# Drosophila melanogaster RpS2 (Small ribosomal subunit protein uS5)

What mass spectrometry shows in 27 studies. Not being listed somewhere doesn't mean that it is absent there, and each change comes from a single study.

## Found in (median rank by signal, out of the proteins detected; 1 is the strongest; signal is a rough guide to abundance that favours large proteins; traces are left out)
S2 cells  rank 38 of 1400 (1 study)
S2 cells (Drosophila melanogaster with Cricket paralysis virus)  rank 42 of 750 (2 studies, 40 to 45)
embryo  rank 81 of 1600 (1 study)
testis  rank 160 of 5700 (1 study)
S2R+ cells  rank 140 of 4200 (1 study)
male accessory gland  rank 89 of 1500 (1 study)
larva  rank 170 of 5100 (2 studies, 120 to 220)
trachea  rank 92 of 700 (1 study)
prepupa  rank 290 of 6900 (1 study)
head  rank 240 of 4600 (4 studies, 120 to 290)
flight muscle  rank 180 of 2200 (1 study)
midgut  rank 160 of 1400 (3 studies, 120 to 190)
whole body  rank 260 of 3100 (3 studies, 190 to 580)
female reproductive tract  rank 280 of 1700 (1 study)
preblastoderm embryo extract  rank 410 of 2500 (1 study)

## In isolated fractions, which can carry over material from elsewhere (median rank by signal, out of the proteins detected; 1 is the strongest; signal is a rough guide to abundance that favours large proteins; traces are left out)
S2 cells, lipid droplets  rank 47 of 4100 (1 study)
Kc167 cells, nucleus  rank 46 of 3600 (1 study)
L2-4 cells, cytoplasm  rank 57 of 3300 (1 study)
L2-4 cells, membranes  rank 67 of 3900 (1 study)
embryo, nucleus  rank 67 of 3600 (1 study)
L2-4 cells, soluble nuclear extract  rank 78 of 3800 (1 study)
L2-4 cells, chromatin  rank 84 of 3400 (1 study)
L2-4 cells, final pellet  rank 99 of 3300 (1 study)
embryo, nuclear matrix  rank 110 of 1300 (1 study)
brain, mitochondria  rank 210 of 2000 (1 study)

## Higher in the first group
P. entomophila infection (16 h) vs uninfected [dissected guts of adult female Drosophila melanogaster]: 1.8-fold (n=5)

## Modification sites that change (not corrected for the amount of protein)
K258 SUMOylation (diGly remnant on lysine) (P31009): 6xHis-SUMO-TR pull-down vs wild-type control pull-down [ovaries of adult Drosophila melanogaster, Ni-affinity purified and K-GG enriched]: quantified only in His-SUMO (n=3)